# Proteins in the conditioned medium of cultured rat nucleus pulposus cells under hypoxia [1-426 of 852]

Nucleus pulposus cells, the cells of the gel-like core of the intervertebral disc, were isolated from Sprague Dawley rats and expanded in culture to passage 2. They were kept at 1% oxygen, then given serum-free medium for 24 h, either untreated or with tunicamycin or thapsigargin, and the medium was collected and concentrated. Both drugs cause endoplasmic reticulum stress: tunicamycin blocks N-linked glycosylation, and thapsigargin inhibits the SERCA calcium pump and drains ER calcium. This page pools all three conditions.

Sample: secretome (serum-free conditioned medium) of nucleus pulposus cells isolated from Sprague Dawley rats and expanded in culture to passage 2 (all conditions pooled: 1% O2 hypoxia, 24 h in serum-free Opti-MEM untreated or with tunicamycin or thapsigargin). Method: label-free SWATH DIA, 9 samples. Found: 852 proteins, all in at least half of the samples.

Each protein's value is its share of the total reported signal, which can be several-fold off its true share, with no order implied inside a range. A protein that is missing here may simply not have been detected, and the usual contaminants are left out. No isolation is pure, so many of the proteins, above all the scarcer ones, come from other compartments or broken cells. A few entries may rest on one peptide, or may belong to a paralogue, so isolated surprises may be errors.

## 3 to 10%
Col1a1 (Collagen alpha-1(I) chain); Col1a2 (Collagen alpha-2(I) chain).

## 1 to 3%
Acta2 (Actin, aortic smooth muscle); Actb (Actin, cytoplasmic 1); Actn1 (Alpha-actinin-1); Actn4 (Alpha-actinin-4); Aldoa (Fructose-bisphosphate aldolase A); Calr (Calreticulin); Col3a1 (Collagen alpha-1(III) chain); Eef1a1 (Elongation factor 1-alpha 1); Eef2 (Elongation factor 2); Eno1 (Alpha-enolase); Flnc (Filamin-C); Fn1 (Fibronectin); Gapdh (Glyceraldehyde-3-phosphate dehydrogenase); Hsp90b1 (Endoplasmin); Hspa5 (Endoplasmic reticulum chaperone BiP); Hspa8 (Heat shock cognate 71 kDa protein); Ldha (L-lactate dehydrogenase A chain); Pdia3 (Protein disulfide-isomerase A3); Pkm (Pyruvate kinase PKM); Serpinh1 (Serpin H1); Tagln (Transgelin); Vcl (Vinculin); Vim (Vimentin).

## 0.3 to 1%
Actr3 (Actin-related protein 3); Bgn (Biglycan); Cfl1 (Cofilin-1); Cltc (Clathrin heavy chain 1); Col5a1 (Collagen alpha-1(V) chain); Cpe (Carboxypeptidase E); Cspg4 (Chondroitin sulfate proteoglycan 4); Dstn (Destrin); Eef1g (Elongation factor 1-gamma); Eif4a2 (Eukaryotic initiation factor 4A-II); Fhl1 (Four and a half LIM domains protein 1); Gpi (Glucose-6-phosphate isomerase); H4c2 (Histone H4); Hsp90aa1 (Heat shock protein HSP 90-alpha); Hsp90ab1 (Heat shock protein HSP 90-beta); Htra1 (Serine protease HTRA1); Ldhb (L-lactate dehydrogenase B chain); Mfge8 (Lactadherin); Mmp2 (72 kDa type IV collagenase); Msn (Moesin); Myh9 (Myosin-9); Ncl (Nucleolin); P4ha1 (Prolyl 4-hydroxylase subunit alpha-1); P4hb (Protein disulfide-isomerase); Pcolce (Procollagen C-endopeptidase enhancer 1); Pdia6 (Protein disulfide-isomerase A6); Pfn1 (Profilin-1); Pgam1 (Phosphoglycerate mutase 1); Pgk1 (Phosphoglycerate kinase 1); Plec (Plectin).
Plod2 (Procollagen-lysine,2-oxoglutarate 5-dioxygenase 2); Pls3 (Plastin-3); Ppia (Peptidyl-prolyl cis-trans isomerase A); Ppib (Peptidyl-prolyl cis-trans isomerase B); Sparc (SPARC); Tagln2 (Transgelin-2); Timp2 (Metalloproteinase inhibitor 2); Tkt (Transketolase); Tpi1 (Triosephosphate isomerase); Wdr1 (WD repeat-containing protein 1).

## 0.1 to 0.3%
Aars1 (Alanine--tRNA ligase, cytoplasmic); Acly (ATP-citrate synthase); Actr2 (Actin-related protein 2); Akr1a1 (Aldo-keto reductase family 1 member A1); Akr1b1 (Aldo-keto reductase family 1 member B1); Aldh9a1 (4-trimethylaminobutyraldehyde dehydrogenase); Arhgdia (Rho GDP-dissociation inhibitor 1); Arpc2 (Actin-related protein 2/3 complex subunit 2); Asns (Asparagine synthetase [glutamine-hydrolyzing]); Atic (Bifunctional purine biosynthesis protein ATIC).
C1qtnf5 (Complement C1q tumor necrosis factor-related protein 5); Cald1 (Non-muscle caldesmon); Calu (Calumenin); Cand1 (Cullin-associated NEDD8-dissociated protein 1); Cap1 (Adenylyl cyclase-associated protein 1); Casq2 (Calsequestrin-2); Cct2 (T-complex protein 1 subunit beta); Cct3 (T-complex protein 1 subunit gamma); Cct4 (T-complex protein 1 subunit delta); Ckb (Creatine kinase B-type).
Clic1 (Chloride intracellular channel protein 1); Clic4 (Chloride intracellular channel protein 4); Cnn3 (Calponin-3); Copb2 (Coatomer subunit beta'); Cpq (Carboxypeptidase Q); Csrp1 (Cysteine and glycine-rich protein 1); Ctsd (Cathepsin D); Ctsl (Procathepsin L); Ddah1 (N(G),N(G)-dimethylarginine dimethylaminohydrolase 1); Dpysl2 (Dihydropyrimidinase-related protein 2).
Dync1h1 (Cytoplasmic dynein 1 heavy chain 1); Eif2s1 (Eukaryotic translation initiation factor 2 subunit 1); Eno2 (Gamma-enolase); Eno3 (Beta-enolase); Erp29 (Endoplasmic reticulum resident protein 29); Fabp5 (Fatty acid-binding protein 5); Fasn (Fatty acid synthase); Fstl1 (Follistatin-related protein 1); Ftl1 (Ferritin light chain 1); Gars1 (Glycine--tRNA ligase).
Gdi2 (Rab GDP dissociation inhibitor beta); Got2 (Aspartate aminotransferase, mitochondrial); Gpc1 (Glypican-1); Gsn (Gelsolin); Gstp1 (Glutathione S-transferase P); H2aj (Histone H2A.J); Hk1 (Hexokinase-1); Hspa4 (Heat shock 70 kDa protein 4); Hspb1 (Heat shock protein beta-1); Hsph1 (Heat shock protein 105 kDa).
Hyou1 (Hypoxia up-regulated protein 1); Idh1 (Isocitrate dehydrogenase [NADP] cytoplasmic); Kpnb1 (Importin subunit beta-1); Lap3 (Cytosol aminopeptidase); Lasp1 (LIM and SH3 domain protein 1); Lgals1 (Galectin-1); Lmna (Prelamin-A/C); Lta4h (Leukotriene A-4 hydrolase); Mcam (Cell surface glycoprotein MUC18); Mdh1 (Malate dehydrogenase, cytoplasmic).
Mdh2 (Malate dehydrogenase, mitochondrial); Me1 (NADP-dependent malic enzyme); Niban1 (Protein Niban 1); Nid2 (Nidogen-2); Nme2 (Nucleoside diphosphate kinase B); Nucb1 (Nucleobindin-1); Pdia4 (Protein disulfide-isomerase A4); Pdlim5 (PDZ and LIM domain protein 5); Pgd (6-phosphogluconate dehydrogenase, decarboxylating); Plod1 (Procollagen-lysine,2-oxoglutarate 5-dioxygenase 1).
Plod3 (Multifunctional procollagen lysine hydroxylase and glycosyltransferase LH3); Pnp (Purine nucleoside phosphorylase); Prdx1 (Peroxiredoxin-1); Prdx2 (Peroxiredoxin-2); Prdx6 (Peroxiredoxin-6); Prmt1 (Protein arginine N-methyltransferase 1); Q00715 (Histone H2B type 1); Rack1 (Small ribosomal subunit protein RACK1); Ran (GTP-binding nuclear protein Ran); Rars1 (Arginine--tRNA ligase, cytoplasmic).
Rlc-a (Myosin regulatory light chain RLC-A); Rnh1 (Ribonuclease inhibitor); Rplp0 (Large ribosomal subunit protein uL10); Rps27a (Ubiquitin-ribosomal protein eS31 fusion protein); Rps3 (Small ribosomal subunit protein uS3); Rpsa (Small ribosomal subunit protein uS2); Septin11 (Septin-11); Septin2 (Septin-2); Serpine1 (Plasminogen activator inhibitor 1); Snd1 (Staphylococcal nuclease domain-containing protein 1).
Sptan1 (Spectrin alpha chain, non-erythrocytic 1); Tars1 (Threonine--tRNA ligase 1, cytoplasmic); Tcp1 (T-complex protein 1 subunit alpha); Tpm1 (Tropomyosin alpha-1 chain); Tuba1a (Tubulin alpha-1A chain); Tubb4b (Tubulin beta-4B chain); Tubb5 (Tubulin beta-5 chain); Uba1 (Ubiquitin-like modifier-activating enzyme 1); Uggt1 (UDP-glucose:glycoprotein glucosyltransferase 1); Vcp (Transitional endoplasmic reticulum ATPase).
Ywhae (14-3-3 protein epsilon); Ywhag (14-3-3 protein gamma); Ywhaz (14-3-3 protein zeta/delta).

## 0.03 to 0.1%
Acan (Aggrecan core protein); Aco2 (Aconitate hydratase, mitochondrial); Acot7 (Cytosolic acyl coenzyme A thioester hydrolase); Actr1a (Alpha-centractin); Ahcy (Adenosylhomocysteinase); Ak1 (Adenylate kinase isoenzyme 1); Ak2 (Adenylate kinase 2, mitochondrial); Anp32a (Acidic leucine-rich nuclear phosphoprotein 32 family member A); Anp32b (Acidic leucine-rich nuclear phosphoprotein 32 family member B); Anxa2 (Annexin A2); Ap2a2 (AP-2 complex subunit alpha-2); Ap2b1 (AP-2 complex subunit beta); Apex1 (DNA repair nuclease/redox regulator APEX1); Arcn1 (Coatomer subunit delta); Arf3 (ADP-ribosylation factor 3); Arpc1b (Actin-related protein 2/3 complex subunit 1B); Asah1 (Acid ceramidase); B2m (Beta-2-microglobulin); Bcat1 (Branched-chain-amino-acid aminotransferase, cytosolic); Blmh (Bleomycin hydrolase); Capg (Macrophage-capping protein); Capn2 (Calpain-2 catalytic subunit); Capza2 (F-actin-capping protein subunit alpha-2); Capzb (F-actin-capping protein subunit beta).
Cavin1 (Caveolae-associated protein 1); Cbr1 (Carbonyl reductase [NADPH] 1); Ccn2 (CCN family member 2); Cct5 (T-complex protein 1 subunit epsilon); Cdc37 (Hsp90 co-chaperone Cdc37); Cdc42 (Cell division control protein 42 homolog); Chid1 (Chitinase domain-containing protein 1); Cmpk1 (UMP-CMP kinase); Cnn1 (Calponin-1); Col11a1 (Collagen alpha-1(XI) chain); Copb1 (Coatomer subunit beta); Copg1 (Coatomer subunit gamma-1); Cryab (Alpha-crystallin B chain); Cs (Citrate synthase, mitochondrial); Cst3 (Cystatin-C); Ctsb (Cathepsin B); Cycs (Cytochrome c, somatic); Dars1 (Aspartate--tRNA ligase, cytoplasmic); Ddb1 (DNA damage-binding protein 1); Ddx1 (ATP-dependent RNA helicase DDX1); Ddx39b (Spliceosome RNA helicase Ddx39b); Dnajb11 (DnaJ homolog subfamily B member 11); Dpp3 (Dipeptidyl peptidase 3); Dpp7 (Dipeptidyl peptidase 2).
Dpysl3 (Dihydropyrimidinase-related protein 3); Eef1d (Elongation factor 1-delta); Eif2s3 (Eukaryotic translation initiation factor 2 subunit 3, X-linked); Eif3a (Eukaryotic translation initiation factor 3 subunit A); Eif3b (Eukaryotic translation initiation factor 3 subunit B); Eif5 (Eukaryotic translation initiation factor 5); Eif5a (Eukaryotic translation initiation factor 5A-1); Erap1 (Endoplasmic reticulum aminopeptidase 1); Ero1a (ERO1-like protein alpha); Etf1 (Eukaryotic peptide chain release factor subunit 1); Ezr (Ezrin); Fabp3 (Fatty acid-binding protein, heart); Fdps (Farnesyl pyrophosphate synthase); Fkbp1a (Peptidyl-prolyl cis-trans isomerase FKBP1A); Fkbp9 (Peptidyl-prolyl cis-trans isomerase FKBP9); Fscn1 (Fascin); Fuca1 (Tissue alpha-L-fucosidase); G6pdx (Glucose-6-phosphate 1-dehydrogenase); Gaa (Lysosomal alpha-glucosidase); Gdi1 (Rab GDP dissociation inhibitor alpha); Glod4 (Glyoxalase domain-containing protein 4); Glrx3 (Glutaredoxin-3); Glud1 (Glutamate dehydrogenase 1, mitochondrial); Got1 (Aspartate aminotransferase, cytoplasmic).
Gss (Glutathione synthetase); H3-3b (Histone H3.3); Hdlbp (Vigilin); Hexa (Beta-hexosaminidase subunit alpha); Hexb (Beta-hexosaminidase subunit beta); Hmgb1 (High mobility group protein B1); Hnrnpd (Heterogeneous nuclear ribonucleoprotein D0); Hnrnpk (Heterogeneous nuclear ribonucleoprotein K); Hprt1 (Hypoxanthine-guanine phosphoribosyltransferase); Hspa1b (Heat shock 70 kDa protein 1B); Hspd1 (60 kDa heat shock protein, mitochondrial); Impa1 (Inositol monophosphatase 1); Kars1 (Lysine--tRNA ligase); Kif5b (Kinesin-1 heavy chain); Lmod1 (Leiomodin-1); Lrp1 (Prolow-density lipoprotein receptor-related protein 1); Ltbp2 (Latent-transforming growth factor beta-binding protein 2); Lxn (Latexin); Manf (Mesencephalic astrocyte-derived neurotrophic factor); Map4 (Microtubule-associated protein 4); Mapk1 (Mitogen-activated protein kinase 1); Mesd (LRP chaperone MESD); Minpp1 (Multiple inositol polyphosphate phosphatase 1); Myh10 (Myosin-10).
Myl6 (Myosin light polypeptide 6); Nap1l1 (Nucleosome assembly protein 1-like 1); Ncam1 (Neural cell adhesion molecule 1); Nedd4 (E3 ubiquitin-protein ligase NEDD4); Niban2 (Protein Niban 2); Nid1 (Nidogen-1); Nme1 (Nucleoside diphosphate kinase A); Oaf (Out at first protein homolog); Oat (Ornithine aminotransferase, mitochondrial); Otub1 (Ubiquitin thioesterase OTUB1); Pa2g4 (Proliferation-associated protein 2G4); Pabpc1 (Polyadenylate-binding protein 1); Pafah1b1 (Platelet-activating factor acetylhydrolase IB subunit alpha); Palld (Palladin); Pam (Peptidylglycine alpha-amidating monooxygenase); Park7 (Parkinson disease protein 7 homolog); Parva (Alpha-parvin); Pdcd6ip (Programmed cell death 6-interacting protein); Pdlim1 (PDZ and LIM domain protein 1); Pdlim7 (PDZ and LIM domain protein 7); Pebp1 (Phosphatidylethanolamine-binding protein 1); Pfkl (ATP-dependent 6-phosphofructokinase, liver type); Pgls (6-phosphogluconolactonase); Pgm1 (Phosphoglucomutase-1).
Plbd2 (Putative phospholipase B-like 2); Poglut3 (Protein O-glucosyltransferase 3); Ppp2ca (Serine/threonine-protein phosphatase 2A catalytic subunit alpha isoform); Prdx3 (Thioredoxin-dependent peroxide reductase, mitochondrial); Prdx4 (Peroxiredoxin-4); Prdx5 (Peroxiredoxin-5, mitochondrial); Psma1 (Proteasome subunit alpha type-1); Psma2 (Proteasome subunit alpha type-2); Psma3 (Proteasome subunit alpha type-3); Psma4 (Proteasome subunit alpha type-4); Psma5 (Proteasome subunit alpha type-5); Psma6 (Proteasome subunit alpha type-6); Psma7 (Proteasome subunit alpha type-7); Psmb1 (Proteasome subunit beta type-1); Psmb2 (Proteasome subunit beta type-2); Psmb3 (Proteasome subunit beta type-3); Psmb4 (Proteasome subunit beta type-4); Psmb5 (Proteasome subunit beta type-5); Psmb7 (Proteasome subunit beta type-7); Psmd1 (26S proteasome non-ATPase regulatory subunit 1); Psmd11 (26S proteasome non-ATPase regulatory subunit 11); Psmd2 (26S proteasome non-ATPase regulatory subunit 2); Ptges3 (Prostaglandin E synthase 3); Ptgr1 (Prostaglandin reductase 1).
Pygb (Glycogen phosphorylase, brain form); Qsox1 (Sulfhydryl oxidase 1); Rab11b (Ras-related protein Rab-11B); Rab2a (Ras-related protein Rab-2A); Rab7a (Ras-related protein Rab-7a); Rap1b (Ras-related protein Rap-1b); Rbbp7 (Histone-binding protein RBBP7); Rcn2 (Reticulocalbin-2); Rhoa (Transforming protein RhoA); Rnase4 (Ribonuclease 4); Rpl10a (Large ribosomal subunit protein uL1); Rpl12 (Large ribosomal subunit protein uL11); Rpl26 (Large ribosomal subunit protein uL24); Rpl5 (Large ribosomal subunit protein uL18); Rpl9 (Large ribosomal subunit protein uL6); Rps10 (Small ribosomal subunit protein eS10); Rps11 (Small ribosomal subunit protein uS17); Rps15a (Small ribosomal subunit protein uS8); Rps16 (Small ribosomal subunit protein uS9); Rps18 (Small ribosomal subunit protein uS13); Rps2 (Small ribosomal subunit protein uS5); Rps24 (Small ribosomal subunit protein eS24); Rps3a (Small ribosomal subunit protein eS1); Rps4x (Small ribosomal subunit protein eS4).
Rps6 (Small ribosomal subunit protein eS6); Rps7 (Small ribosomal subunit protein eS7); Rps8 (Small ribosomal subunit protein eS8); Rps9 (Small ribosomal subunit protein uS4); S100a11 (Protein S100-A11); Sae1 (SUMO-activating enzyme subunit 1); Sars1 (Serine--tRNA ligase, cytoplasmic); Scpep1 (Retinoid-inducible serine carboxypeptidase); Sec31a (Protein transport protein Sec31A); Septin7 (Septin-7); Septin9 (Septin-9); Set (Protein SET); Ssb (Lupus La protein homolog); St13 (Hsc70-interacting protein); Stip1 (Stress-induced-phosphoprotein 1); Syncrip (Heterogeneous nuclear ribonucleoprotein Q); Taldo1 (Transaldolase); Tcn2 (Transcobalamin-2); Thop1 (Thimet oligopeptidase); Thy1 (Thy-1 membrane glycoprotein); Timp1 (Metalloproteinase inhibitor 1); Tpm3 (Tropomyosin alpha-3 chain); Tpm4 (Tropomyosin alpha-4 chain); Tpp2 (Tripeptidyl-peptidase 2).
Tpt1 (Translationally-controlled tumor protein); Trim28 (Transcription intermediary factor 1-beta); Tubb2a (Tubulin beta-2A chain); Tubb3 (Tubulin beta-3 chain); Twf1 (Twinfilin-1); Txnrd1 (Thioredoxin reductase 1, cytoplasmic); Ube2n (Ubiquitin-conjugating enzyme E2 N); Uso1 (General vesicular transport factor p115); Vars1 (Valine--tRNA ligase); Vat1 (Synaptic vesicle membrane protein VAT-1 homolog); Vldlr (Very low-density lipoprotein receptor); Wars1 (Tryptophan--tRNA ligase, cytoplasmic); Xpnpep1 (Xaa-Pro aminopeptidase 1); Xpo1 (Exportin-1); Yars1 (Tyrosine--tRNA ligase, cytoplasmic); Ywhab (14-3-3 protein beta/alpha); Ywhah (14-3-3 protein eta); Ywhaq (14-3-3 protein theta).

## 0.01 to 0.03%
Ap1b1 (AP-1 complex subunit beta-1); Ap2m1 (AP-2 complex subunit mu); App (Amyloid-beta precursor protein); Aprt (Adenine phosphoribosyltransferase); Capza1 (F-actin-capping protein subunit alpha-1); Cops4 (COP9 signalosome complex subunit 4); Dync1i2 (Cytoplasmic dynein 1 intermediate chain 2); Glo1 (Lactoylglutathione lyase); Hnrnpa1 (Heterogeneous nuclear ribonucleoprotein A1); Hnrnpa2b1 (Heterogeneous nuclear ribonucleoproteins A2/B1); Hnrnpf (Heterogeneous nuclear ribonucleoprotein F); Igfbp4 (Insulin-like growth factor-binding protein 4); Itgb1 (Integrin beta-1); Ltbp1 (Latent-transforming growth factor beta-binding protein 1); Map2k1 (Dual specificity mitogen-activated protein kinase kinase 1); Mapre1 (Microtubule-associated protein RP/EB family member 1); Mif (Macrophage migration inhibitory factor); Naga (Alpha-N-acetylgalactosaminidase); Pafah1b2 (Platelet-activating factor acetylhydrolase IB subunit alpha2); Paics (Bifunctional phosphoribosylaminoimidazole carboxylase/phosphoribosylaminoimidazole succinocarboxamide synthetase); Ppid (Peptidyl-prolyl cis-trans isomerase D); Ppp1ca (Serine/threonine-protein phosphatase PP1-alpha catalytic subunit); Prep (Prolyl endopeptidase); Pros1 (Vitamin K-dependent protein S); Prps1 (Ribose-phosphate pyrophosphokinase 1); Psap (Prosaposin); Psmc1 (26S proteasome regulatory subunit 4).
Psmc2 (26S proteasome regulatory subunit 7); Ptbp1 (Polypyrimidine tract-binding protein 1); Rab5a (Ras-related protein Rab-5A); Rcn3 (Reticulocalbin-3); Rnpep (Aminopeptidase B); Rpl10 (Large ribosomal subunit protein uL16); Rpl11 (Large ribosomal subunit protein uL5); Rpl18 (Large ribosomal subunit protein eL18); Rpl30 (Large ribosomal subunit protein eL30); Rpl31 (Large ribosomal subunit protein eL31); Rpl7 (Large ribosomal subunit protein uL30); Rpl7a (Large ribosomal subunit protein eL8); Rps14 (Small ribosomal subunit protein uS11); Rps19 (Small ribosomal subunit protein eS19); Rps23 (Small ribosomal subunit protein uS12); Rps26 (Small ribosomal subunit protein eS26); Rps28 (Small ribosomal subunit protein eS28); Ruvbl1 (RuvB-like 1); Serpine2 (Glia-derived nexin); Spp1 (Osteopontin); Ybx1 (Y-box-binding protein 1).

Type I and III collagens, fibronectin, biglycan, SPARC and the collagen-processing proteins serpin H1, PCOLCE and PLOD2 are among the most abundant proteins, as expected for a matrix-producing cell. Many intracellular proteins also rank high, including glycolytic enzymes, actin and other cytoskeletal proteins, and ER chaperones such as BiP and endoplasmin; in conditioned medium these usually come partly from cell leakage or death. Smooth muscle actin and transgelin suggest that the expanded cells have taken on a partly myofibroblast-like character in culture. Values are each protein's share of the total measured signal, not absolute amounts.